Gmcl1 Germ cell-less 1, spermatogenesis associated in Rattus norvegicus

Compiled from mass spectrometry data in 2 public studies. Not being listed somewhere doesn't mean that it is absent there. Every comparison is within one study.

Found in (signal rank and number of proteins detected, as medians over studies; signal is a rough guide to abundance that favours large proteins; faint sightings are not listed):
  INS-1E cells — rank 6900 of 10000 (1 study)

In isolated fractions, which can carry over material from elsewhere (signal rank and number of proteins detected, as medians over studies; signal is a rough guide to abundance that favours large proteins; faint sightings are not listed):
  INS-1E cells, nucleus — rank 2200 of 9300 (1 study)

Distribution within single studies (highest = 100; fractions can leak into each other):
  fractions of INS-1E cells: nucleus 100, membranes 8, whole 8

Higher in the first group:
  primary cells from DMBA-induced mammary tumours of female Wistar rats, expanded in culture | 3D spheroid culture vs 2D monolayer culture | 2x (n=5)

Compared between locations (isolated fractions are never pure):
  Rattus norvegicus INS-1E cells | nucleus vs total lysate | 12x higher (n=3)